## FAM89B (Leucine repeat adapter protein 25), Homo sapiens

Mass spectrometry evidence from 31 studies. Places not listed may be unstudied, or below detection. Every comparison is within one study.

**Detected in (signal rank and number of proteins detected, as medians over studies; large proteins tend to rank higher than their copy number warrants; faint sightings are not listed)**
- jejunal enterocytes [no. 950 of 6200 (1 study)]
- jejunal enteroids [no. 2700 of 6700 (1 study)]
- temporal cortex [no. 2700 of 5300 (1 study)]
- heart left ventricle [no. 3300 of 5500 (1 study)]
- BT-474 cells [no. 3500 of 5800 (2 studies, 2800 to 4200)]
- MDA-MB-468 cells [no. 3400 of 5600 (1 study)]
- SUM159PT cells [no. 3500 of 5600 (1 study)]
- SK-BR-3 cells [no. 3800 of 5600 (1 study)]
- PC-3 cells [no. 4900 of 9000 (1 study)]
- MDA-MB-231-LM2 cells [no. 3900 of 5600 (1 study)]
- LNCaP cells [no. 4900 of 8800 (1 study)]
- umbilical vein endothelial cells [no. 4100 of 6200 (2 studies, 3700 to 4500)]
- aortic endothelial cells [no. 4900 of 8600 (1 study)]
- MCF7 cells [no. 4500 of 6800 (2 studies, 3700 to 5300)]
- lung endothelial cells [no. 5000 of 8500 (1 study)]
- HUVEC [no. 5100 of 8500 (1 study)]
- cancer cell lines [no. 4800 of 7300 (1 study)]
- cardiac endothelial cells [no. 5100 of 8400 (1 study)]
- TIG-3 cells [no. 4600 of 6700 (1 study)]
- Merkel cell carcinoma xenograft tumor (Homo sapiens with Mus musculus) [no. 5800 of 11000 (1 study)]
- kidney endothelial cells [no. 5200 of 8500 (1 study)]
- prostate cancer cells [no. 5600 of 9600 (1 study)]
- blood outgrowth endothelial cells [no. 5200 of 8300 (1 study)]
- endothelial colony forming cells [no. 5300 of 8300 (1 study)]
- brain endothelial cells [no. 5400 of 8500 (1 study)]
- PANC-1 cells [no. 5300 of 7800 (1 study)]
- head and neck squamous cell carcinoma tumor [no. 5700 of 9200 (1 study)]
- liver endothelial cells [no. 5600 of 8400 (1 study)]

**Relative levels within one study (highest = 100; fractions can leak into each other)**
- prostate cancer cell lines 100, bone cancer cell lines 88, central nervous system cancer cell lines 75, pancreas cancer cell lines 55, down to pleura cancer cell lines 17

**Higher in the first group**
- human ASC/TERT1 adipose-derived mesenchymal stem cells carrying a control shRNA vector | osteogenic induction for 14 days vs growth medium (day 0), control shRNA cells | 2.3× (n=3)
- 10-week cortical organoids differentiated from human induced pluripotent stem cells vs human induced pluripotent stem cells (UCLiOO017-A-1 line) | cortical organoids (IDMA medium) vs undifferentiated iPSCs | quantified only in IDMA organoid (n=3)
- proliferative early-passage human IMR90 lung fibroblasts | Inflachromene (5 days) vs untreated | 1.7× (n=3)
- human jejunal enteroids derived from adult stem cells | apical-out suspension culture vs Matrigel culture, both in differentiation medium for 6 days | 2× (n=4)
- human SH-SY5Y neuroblastoma cells | differentiated vs undifferentiated, wild type | 3.6× (n=3)

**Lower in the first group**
- primary normal human bronchial epithelial cells (NHBE) grown in culture | DZNep vs vehicle, mock-infected | quantified only in mock vehicle (n=6)
- human Calu-3 lung adenocarcinoma cells | alpha variant SARS-CoV-2 (3 days) vs not infected | 1.3× (n=3)
- human HCT-116 colon cancer cells | CB039 (24 h) vs DMSO | 2.9× (n=4)
- human HMC3 microglial cells | Torin2 (24 h) vs DMSO | 1.9× (n=3)
- proliferative early-passage human IMR90 lung fibroblasts | DMAG-17 (3 days) vs untreated | 2.1× (n=3)
- proliferative early-passage human IMR90 lung fibroblasts | serum starvation (0.01% FBS, 1 day) vs complete medium | 1.7× (n=3)
- human induced pluripotent stem cells 201B7 vs human dermal fibroblasts HDF1388 in culture | iPSC 201B7 vs parental dermal fibroblasts | 2.8× (n=3)
- human NCI-H660 cells | compound T (48 h) vs DMSO | quantified only in H660 DMSO (n=3)
- human PC3 cells | compound T (48 h) vs DMSO | 2.5× (n=3)
- human SW620 colorectal adenocarcinoma cells vs human SW480 colorectal adenocarcinoma cells | SW620 vs SW480 cells | 1.6× (n=3)
- post-mortem middle temporal lobe grey matter from human donors | early-onset Alzheimer's disease vs age-matched cognitively unimpaired younger controls | 1.6× (n=11)

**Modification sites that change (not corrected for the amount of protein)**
- S37 phosphorylation (Q8N5H3): human cardiac myocytes (HCM) in culture | 10% serum (10 min) vs untreated | 1.8× lower (n=4)
- S46 phosphorylation (Q8N5H3): human PANC-1 pancreatic carcinoma cells | vvDD-IL2 vaccinia virus infection vs mock | 1.5× higher (n=4)